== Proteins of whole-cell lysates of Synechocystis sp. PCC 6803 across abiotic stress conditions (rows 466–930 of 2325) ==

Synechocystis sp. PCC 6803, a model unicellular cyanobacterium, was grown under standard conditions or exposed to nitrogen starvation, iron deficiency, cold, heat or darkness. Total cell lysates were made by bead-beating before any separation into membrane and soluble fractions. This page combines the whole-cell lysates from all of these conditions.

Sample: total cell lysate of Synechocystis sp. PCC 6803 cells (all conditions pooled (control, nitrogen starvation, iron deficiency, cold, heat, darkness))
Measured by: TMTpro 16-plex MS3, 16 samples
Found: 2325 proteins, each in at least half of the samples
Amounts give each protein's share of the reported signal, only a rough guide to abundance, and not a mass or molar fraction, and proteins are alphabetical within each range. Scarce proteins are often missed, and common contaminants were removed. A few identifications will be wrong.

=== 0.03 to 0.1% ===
Aldehyde reductase AdhA (adhA)
Ornithine carbamoyltransferase (argF)
3-dehydroquinate synthase (aroB)
Aspartate-semialdehyde dehydrogenase (asd)
ATP synthase subunit b' (atpF2)
Magnesium-protoporphyrin O-methyltransferase (chlM)
Probable 2-phosphosulfolactate phosphatase (comB)
Chromophore lyase CpcT/CpeT (cpcT)
Zeta-carotene desaturase (crtQ)
Probable adenylyl-sulfate kinase (cysC)
Diaminopimelate epimerase (dapF)
1-deoxy-D-xylulose-5-phosphate synthase (dxs)
Malonyl CoA-acyl carrier protein transacylase (fabD)
Enoyl-[acyl-carrier-protein] reductase [NADH] FabI (fabI)
Fructose-bisphosphate aldolase class 1 (fda)
Methionyl-tRNA formyltransferase (fmt)
Signal recognition particle receptor FtsY (ftsY)
Ferric uptake regulation protein (fur)
Iron uptake protein A1 (futA1)
Glycine cleavage system H protein (gcvH)
NADP-specific glutamate dehydrogenase (gdhA)
Glutathione synthetase (gshB)
1-(5-phosphoribosyl)-5-[(5-phosphoribosylamino)methylideneamino] imidazole-4-carboxamide isomerase (hisA)
Circadian clock oscillator protein KaiA (kaiA)
Circadian clock oscillator protein KaiC 1 (kaiC1)
3-isopropylmalate dehydrogenase (leuB)
3-isopropylmalate dehydratase small subunit (leuD)
Acyl-[acyl-carrier-protein]--UDP-N-acetylglucosamine O-acyltransferase (lpxA)
Lysine--tRNA ligase (lysS)
Transcription-repair-coupling factor (mfd)
NAD kinase 2 (nadK2)
Demethylphylloquinone reductase NdbB (ndbB)
NAD(P)H-quinone oxidoreductase subunit 1 (ndhA)
NAD(P)H-quinone oxidoreductase chain 6 (ndhG)
Nitrate import ATP-binding protein NrtC (nrtC)
Heme oxygenase 1 (pbsA1)
Cytochrome b6 (petB)
Cytochrome b6-f complex subunit 4 (petD)
Acetyl-CoA acetyltransferase (phaA)
Poly(3-hydroxyalkanoate) polymerase subunit PhaE (phaE)
Phosphoenolpyruvate synthase (ppsA)
Gamma-glutamyl phosphate reductase 2 (proA2)
Photosystem I iron-sulfur center (psaC)
Amidophosphoribosyltransferase (purF)
Orotate phosphoribosyltransferase (pyrE)
Protein RecA (recA)
Ribose-5-phosphate isomerase A (rpiA)
Large ribosomal subunit protein bL25 (rplY)
Large ribosomal subunit protein uL29 (rpmC)
Large ribosomal subunit protein bL35 (rpmI)
Small ribosomal subunit protein uS12 (rpsL)
Small ribosomal subunit protein bS18 (rpsR)
Small ribosomal subunit protein bS20 (rpsT)
Protein translocase subunit SecD (secD)
putative aminotransferase (sll0006)
Sll0023 protein (sll0023)
carotene isomerase (sll0033)
unknown protein (sll0048)
biotin carboxylase (sll0053)
Putative arsenical pump-driving ATPase (sll0086)
Uncharacterized protein sll0103 (sll0103)
Sll0148 protein (sll0148)
glucose-1-phosphate thymidylyltransferase (sll0207)
Long-chain acyl-[acyl-carrier-protein] reductase (sll0209)
unknown protein (sll0293)
Isoaspartyl peptidase/L-asparaginase (sll0422)
Sll0493 protein (sll0493)
unknown protein (sll0518)
Sll0524 protein (sll0524)
Sll0553 protein (sll0553)
Sll0606 protein (sll0606)
Putative peroxiredoxin sll0755 (sll0755)
ABC transporter ATP-binding protein (sll0759)
Sll0781 protein (sll0781)
Uncharacterized oxidoreductase sll0816 (sll0816)
carboxysome formation protein CcmA (sll0934)
1,4-dihydroxy-2-naphthoate synthase (sll1127)
hypothetical protein YCF39 (sll1218)
hydrogenase subunit of the bidirectional hydrogenase (sll1226)
Putative carboxymethylenebutenolidase (sll1298)
probable hydrolase (sll1305)
periplasmic protein, function unknown (sll1307)
putative oxalate decarboxylase, periplasmic protein (sll1358)
type 2 NADH dehydrogenase (sll1484)
Uncharacterized WD repeat-containing protein sll1491 (sll1491)
unknown protein (sll1528)
twitching mobility protein (sll1533)
glutathione S-transferase (sll1545)
succinate dehydrogenase iron- sulphur protein subunit (sll1625)
Universal stress protein Sll1654 (sll1654)
threonine synthase (sll1688)
Sll1693 protein (sll1693)
protein serin-threonin phosphatase (sll1771)
Uncharacterized protein sll1783 (sll1783)
Uncharacterized protein sll1895 (sll1895)
ABC transporter ATP-binding protein (sll1927)
Sll1961 protein (sll1961)
non-heme chloroperoxidase (sll5080)
Slr0001 protein (slr0001)
unknown protein (slr0006)
Slr0038 protein (slr0038)
periplasmic beta-type carbonic anhydrase (slr0051)
probable general secretion pathway protein E (slr0079)
unknown protein (slr0168)
hypothetical protein (slr0172)
heterodisulfide reductase subunit B (slr0201)
unknown protein (slr0333)
Slr0380 protein (slr0380)
unknown protein (slr0398)
CinA-like protein (slr0427)
biotin carboxyl carrier protein of acetyl-CoA carboxylase (slr0435)
47 kD protein (slr0609)
Slr0613 protein (slr0613)
Slr0650 protein (slr0650)
Slr0670 protein (slr0670)
periplasmic protein, function unknown (slr0708)
Thylakoid-associated protein slr0729 (slr0729)
Slr0731 protein (slr0731)
L-amino acid dehydrogenase (slr0782)
Slr0848 protein (slr0848)
Probable small ribosomal subunit protein cS23 (slr0923)
Uncharacterized tRNA/rRNA methyltransferase slr0955 (slr0955)
UDP-glucose 4-epimerase (slr1067)
probable glycosyltransferase (slr1076)
phosphoglycerate mutase (slr1124)
ATP-binding protein of sugar ABC transporter (slr1224)
chloroplastic outer envelope membrane protein homolog (slr1227)
succinate dehydrogenase flavoprotein subunit (slr1233)
Uncharacterized HIT-like protein slr1234 (slr1234)
pyridine nucleotide transhydrogenase alpha subunit (slr1239)
phosphoglucomutase/phosphomannomutase (slr1334)
unknown protein (slr1407)
Putative nickel insertion protein (slr1411)
sodium-dependent bicarbonate transporter (slr1512)
Putative carboxypeptidase slr1534 (slr1534)
Slr1579 protein (slr1579)
unknown protein (slr1616)
oligopeptide binding protein of ABC transporter (slr1740)
N-acetylmuramoyl-L-alanine amidase, periplasmic protein (slr1744)
probable methyltransferase (slr1763)
unknown protein (slr1768)
periplasmic protein, function unknown (slr2004)
unknown protein (slr2018)
two-component response regulator CheY subfamily (slr2024)
Ssl2595 protein (ssl2595)
Protein Thf1 (thf1)
Phosphomethylpyrimidine synthase (thiC)
Tryptophan--tRNA ligase (trpS)
UvrABC system protein A (uvrA)
Photosystem II assembly factor Ycf39 (ycf39)

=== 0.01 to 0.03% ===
Acetyl-coenzyme A carboxylase carboxyl transferase subunit alpha (accA)
Acetyl-coenzyme A carboxylase carboxyl transferase subunit beta (accD)
Magnesium-protoporphyrin IX monomethyl ester [oxidative] cyclase 1 (acsF1)
Anhydro-N-acetylmuramic acid kinase (anmK)
Adenine phosphoribosyltransferase (apt)
ATP synthase subunit c (atpE)
Carbamoyl phosphate synthase small chain (carA)
Magnesium-chelatase subunit ChlD (chlD)
ATP-dependent Clp protease proteolytic subunit 1 (clpP1)
ATP-dependent Clp protease proteolytic subunit 2 (clpP2)
Probable ATP-dependent Clp protease proteolytic subunit 3 (clpP3)
Chromophore lyase CpcS/CpeS 2 (cpcS2)
Cyanophycinase (cphB)
RNA helicase CrhR (crhR)
UTP--glucose-1-phosphate uridylyltransferase (cugP)
Cyanate hydratase (cynS)
Cysteine--tRNA ligase (cysS)
4-hydroxy-tetrahydrodipicolinate synthase (dapA)
Deoxyribose-phosphate aldolase (deoC)
GTPase Der (der)
Putative diflavin flavoprotein A 2 (dfa2)
Putative dihydroflavonol 4-reductase (dfrA)
3-oxoacyl-[acyl-carrier-protein] synthase 2 (fabF)
3-oxoacyl-[acyl-carrier-protein] reductase (fabG)
Beta-ketoacyl-[acyl-carrier-protein] synthase III (fabH)
Protein FLAP1 homolog A (flpA)
S-(hydroxymethyl)glutathione dehydrogenase (frmA)
ATP-dependent zinc metalloprotease FtsH 1 (ftsH1)
Glycine dehydrogenase (decarboxylating) (gcvP)
Aminomethyltransferase (gcvT)
Guanidine hydrolase (gdmH)
Glucokinase (glk)
Bifunctional protein GlmU (glmU)
Glycine--tRNA ligase alpha subunit (glyQ)
2,3-bisphosphoglycerate-independent phosphoglycerate mutase (gpmI)
Glycerol-3-phosphate dehydrogenase [NAD(P)+] (gpsA)
Hydroperoxy fatty acid reductase gpx1 (gpx1)
Hydroperoxy fatty acid reductase Gpx2 (gpx2)
Ferrochelatase (hemH)
Putative serine protease HhoA (hhoA)
Histidinol-phosphate aminotransferase (hisC)
ATP phosphoribosyltransferase (hisG)
Imidazole glycerol phosphate synthase subunit HisH (hisH)
ATP phosphoribosyltransferase regulatory subunit (hisZ)
4-hydroxy-3-methylbut-2-enyl diphosphate reductase (ispH)
Elongation factor 4 (lepA)
DNA ligase (ligA)
Lipid-A-disaccharide synthase (lpxB)
UDP-3-O-acyl-N-acetylglucosamine deacetylase (lpxC)
UDP-3-O-acylglucosamine N-acyltransferase (lpxD)
Malate dehydrogenase (mdh)
Methionine--tRNA ligase (metG)
Methylthioribose-1-phosphate isomerase (mtnA)
S-methyl-5'-thioadenosine phosphorylase (mtnP)
UDP-N-acetylmuramate--L-alanine ligase (murC)
UDP-N-acetylmuramoyl-L-alanyl-D-glutamate--2,6-diaminopimelate ligase (murE)
DNA mismatch repair protein MutS (mutS)
L-aspartate oxidase (nadB)
Glutamine-dependent NAD(+) synthetase (nadE)
NAD kinase 1 (nadK1)
Low-affinity Na(+)/H(+) antiporter NhaS1 (nhaS1)
High-affinity Na(+)/H(+) antiporter NhaS3 (nhaS3)
Bifunctional NAD(P)H-hydrate repair enzyme Nnr (nnr)
Global nitrogen regulator (ntcA)
Bifunctional pantoate ligase/cytidylate kinase (panC/cmk)
DNA topoisomerase 4 subunit A (parC)
Phycocyanobilin:ferredoxin oxidoreductase (pcyA)
Pyridoxine/pyridoxamine 5'-phosphate oxidase (pdxH)
ATP-dependent 6-phosphofructokinase 1 (pfkA1)
Poly(3-hydroxyalkanoate) polymerase subunit PhaC (phaC)
Deoxyribodipyrimidine photo-lyase (phrA)
Phosphate acyltransferase (plsX)
DNA polymerase I (polA)
Polyphosphate kinase (ppk)
Peptide chain release factor 3 (prfC)
Gamma-glutamyl phosphate reductase 1 (proA1)
Ribose-phosphate pyrophosphokinase (prs)
Photosystem I reaction center subunit PsaK 2 (psaK2)
Photosystem II lipoprotein Psb27 (psb27)
Photosystem II reaction center protein H (psbH)
Phosphoribosylformylglycinamidine synthase subunit PurQ (purQ)
Formate-dependent phosphoribosylglycinamide formyltransferase (purT)
Aspartate carbamoyltransferase catalytic subunit (pyrB)
Probable dihydroorotase-like protein (pyrC')
Riboflavin biosynthesis protein RibBA (ribBA)
6,7-dimethyl-8-ribityllumazine synthase (ribH)
Large ribosomal subunit protein bL21 (rplU)
Large ribosomal subunit protein bL32 (rpmF)
Small ribosomal subunit protein uS15 (rpsO)
Small ribosomal subunit protein uS19 (rpsS)
RNA polymerase sigma factor SigA (sigA)
Uncharacterized protein sll0036 (sll0036)
positive phototaxis protein, two-component response regulator CheY subfamily (sll0039)
positive phototaxis protein, homologous to chemotaxis protein CheA, two-component hybrid histidine kinase (sll0043)
Sll0051 protein (sll0051)
periplasmic protein, putative polar amino acid transport system substrate-binding protein (sll0064)
Sll0069 protein (sll0069)
aminopeptidase P (sll0136)
a fusion protein between uroporphyrinogen-III C-methyltransferase (CobA/CorA) and uroporphyrinogen-III synthase (HemD) (sll0166)
unknown protein (sll0167)
cell division protein Ftn2 homolog (sll0169)
UPF0045 protein sll0230 (sll0230)
unknown protein (sll0236)
UDP-glucose 4-epimerase (sll0244)
Sll0381 protein (sll0381)
two-component response regulator OmpR subfamily (sll0396)
glycolate oxidase subunit GlcD (sll0404)
unknown protein (sll0443)
unknown protein (sll0445)
Sll0470 protein (sll0470)
Sll0487 protein (sll0487)
ATP-binding protein of ABC transporter (sll0489)
Sll0577 protein (sll0577)
unknown protein (sll0588)
Sll0596 protein (sll0596)
Sll0659 protein (sll0659)
putative endonuclease (sll0709)
Sll0749 protein (sll0749)
unknown protein (sll0756)
urea transport system ATP-binding protein (sll0764)
Putative amidase (sll0828)
Sll0886 protein (sll0886)
CysQ protein homolog (sll0895)
periplasmic protease (sll0915)
Uncharacterized thylakoid-associated protein sll0982 (sll0982)
succinyl-CoA synthetase beta chain (sll1023)
similar to sulfate transport ATP-binding protein CysA (sll1041)
Sll1049 protein (sll1049)
ABC transport system substrate-binding protein (sll1080)
Uncharacterized protein sll1178 (sll1178)
Sll1188 protein (sll1188)
glycolate oxidase subunit GlcE (sll1189)
diaphorase subunit of the bidirectional hydrogenase (sll1223)
Sll1233 protein (sll1233)
Uncharacterized methyltransferase sll1242 (sll1242)
esterase (sll1284)
two-component hybrid sensor and regulator (sll1296)
Probable ketose 3-epimerase (sll1304)
probable oxidoreductase (sll1308)
two-component sensor histidine kinase (sll1334)
unknown protein (sll1338)
mannose-1-phosphate guanylyltransferase (sll1370)
periplasmic protein, function unknown (sll1380)
penicillin-binding protein (sll1434)
nitrate/nitrite transport system ATP-binding protein (sll1453)
ABC-transporter membrane fusion protein (sll1481)
mannose-1-phosphate guanyltransferase (sll1496)
Sll1628 protein (sll1628)
Sll1634 protein (sll1634)
phycocyanin alpha phycocyanobilin lyase related protein (sll1663)
unknown protein (sll1665)
Sll1696 protein (sll1696)
oligopeptide-binding protein of oligopeptide ABC transporter (sll1699)
3-ketoacyl-acyl carrier protein reductase (sll1709)
Sll1757 protein (sll1757)
Sll1775 protein (sll1775)
Aklaviketone reductase (sll1825)
periplasmic protein, function unknown (sll1835)
periplasmic protein, function unknown (sll1837)
unknown protein (sll1862)
Sll1884 protein (sll1884)
two-component sensor histidine kinase (sll1888)
unknown protein (sll1892)
Uncharacterized RNA methyltransferase sll1967 (sll1967)
probable glycosyltransferase (sll5048)
Sll6017 protein (sll6017)
probable acetyltransferase (sll6060)
chromosome partitioning protein, ParA family (sll6093)
unknown protein (sll7090)
type I site-specific deoxyribonuclease chain R (sll8049)
anthranilate synthase component II (slr0055)
Iron-sulfur cluster assembly SufBD family protein slr0074 (slr0074)
Probable ATP-dependent transporter slr0075 (slr0075)
Iron-sulfur cluster assembly SufBD family protein slr0076 (slr0076)
beta-carotene ketolase (slr0088)
Slr0110 protein (slr0110)
Slr0121 protein (slr0121)
Ferredoxin (slr0148)
unknown protein (slr0151)
amidase enhancer, periplasmic protein (slr0191)
gluconokinase (slr0207)
peptidylprolyl isomerase (slr0208)
unknown protein (slr0209)
glycogen operon protein GlgX homolog (slr0237)
Slr0280 protein (slr0280)
probable oxidoreductase (slr0338)
Slr0376 protein (slr0376)
similar to 7-beta-(4-carbaxybutanamido)cephalosporanic acid acylase (slr0378)
Slr0420 protein (slr0420)
Slr0431 protein (slr0431)
unknown protein (slr0439)
unknown protein (slr0442)
putative helicase (slr0451)
hypothetical protein YCF46 (slr0480)
two-component sensor histidine kinase (slr0484)
cobalamin synthesis protein cobW homolog (slr0502)
probable transglycosylase (slr0534)
protease (slr0535)
Uncharacterized sugar kinase slr0537 (slr0537)
similar to GDP-fucose synthetase (slr0583)
Slr0619 protein (slr0619)
Slr0635 protein (slr0635)
Slr0637 protein (slr0637)
unknown protein (slr0658)
Slr0689 protein (slr0689)
hypothetical protein YCF45 (slr0692)
Slr0695 protein (slr0695)
5-oxoprolinase homolog (slr0697)
Slr0723 protein (slr0723)
Slr0806 protein (slr0806)
dTDP-glucose 4,6-dehydratase (slr0809)
MoxR protein homolog (slr0835)
periplasmic protein, function unknown (slr0841)
Slr0842 protein (slr0842)
Metalloprotease slr0863 (slr0863)
Slr0869 protein (slr0869)
Slr0872 protein (slr0872)
N-acetylmuramoyl-L-alanine amidase (slr0891)
chromosome partitioning protein, ParA family (slr0929)
Slr0930 protein (slr0930)
CDP-glucose 4,6-dehydratase (slr0984)
dTDP-4-dehydrorhamnose 3,5-epimerase (slr0985)
Probable transcriptional regulatory protein slr0989 (slr0989)
Slr0990 protein (slr0990)
putative TatA protein (slr1046)
magnesium protoporphyrin IX chelatase subunit H (slr1055)
unknown protein (slr1066)
probable glycosyltransferase (slr1077)
Slr1097 protein (slr1097)
Slr1102 protein (slr1102)
Slr1104 protein (slr1104)
Thioredoxin-like protein slr1139 (slr1139)
Slr1143 protein (slr1143)
periplasmic protein, function unknown (slr1160)
similar to chlorobenzene dioxygenase, ferredoxin component (slr1205)
Slr1207 protein (slr1207)
probable oxidoreductase (slr1208)
Mg2+ transport protein (slr1216)
Slr1220 protein (slr1220)
unknown protein (slr1240)
Slr1263 protein (slr1263)
Slr1273 protein (slr1273)
Slr1275 protein (slr1275)
quinol oxidase subunit I (slr1379)
unknown protein (slr1385)
similar to MorR protein (slr1416)
Uncharacterized protein slr1417 (slr1417)
Slr1438 protein (slr1438)
Slr1541 protein (slr1541)
2-hydroxyacid dehydrogenase homolog (slr1556)
Slr1557 protein (slr1557)
Slr1600 protein (slr1600)
perosamine synthetase (slr1615)
Slr1648 protein (slr1648)
unknown protein (slr1670)
Slr1732 protein (slr1732)
ATP-binding subunit of the ABC-type Bgt permease for basic amino acids and glutamine (slr1735)
Slr1753 protein (slr1753)
probable hydrolase, periplasmic protein (slr1772)
Ycf54-like protein (slr1780)
Thylakoid membrane protein slr1796 (slr1796)
Slr1800 protein (slr1800)
Slr1818 protein (slr1818)
two-component system response regulator OmpR subfamily (slr1837)
Nucleoid-associated protein slr1847 (slr1847)
carboxymuconolactone decarboxylase (slr1853)
periplasmic sugar-binding protein of ABC transporter (slr1897)
Slr1923 protein (slr1923)
Slr1926 protein (slr1926)
Thylakoid membrane protein slr1949 (slr1949)
unknown protein (slr1958)
probable extracellular solute-binding protein (slr1962)
N-acylglucosamine 2-epimerase (slr1975)
periplasmic protein, function unknown (slr2005)
Slr2025 protein (slr2025)
hypothetical protein YCF23 (slr2032)
unknown protein (slr2046)
PhoH-like protein (slr2047)
Slr2060 protein (slr2060)
Slr2070 protein (slr2070)
L-threonine deaminase (slr2072)
squalene-hopene-cyclase (slr2089)
two-component response regulator (slr2100)
Slr2101 protein (slr2101)
Slr2105 protein (slr2105)
3-oxoacyl-[acyl-carrier protein] reductase (slr2124)
RND multidrug efflux transporter (slr2131)
Methylenetetrahydrofolate reductase (slr2141)
L-cysteine/cystine lyase (slr2143)
Slr6039 protein (slr6039)
type I restriction-modification system, M subunit (fragment) (slr6095)
type I restriction-modification system, R subunit (slr6102)
unknown protein (slr7011)
Slr7012 protein (slr7012)
Slr7060 protein (slr7060)
Slr8030 protein (slr8030)
Biosynthetic arginine decarboxylase 1 (speA1)
Biosynthetic arginine decarboxylase 2 (speA2)
Protein SphX (sphX)
Serine/threonine-protein kinase B (spkB)
hypothetical protein (ssl1377)
Ssl2781 protein (ssl2781)
Ssr0332 protein (ssr0332)
similar to anti-sigma f factor antagonist (ssr1600)
Ssr2554 protein (ssr2554)
hypothetical protein (ssr2998)
Uncharacterized protein ssr3402 (ssr3402)
Glucosylglycerol-phosphate phosphatase (stpA)
Bifunctional protein ThiO/ThiG (thiO/thiG)
Flavin-dependent thymidylate synthase (thyX)
Tryptophan synthase alpha chain (trpA)
Indole-3-glycerol phosphate synthase (trpC)
Tyrosine--tRNA ligase (tyrS)
UvrABC system protein B (uvrB)
Zinc-transporting ATPase (ziaA)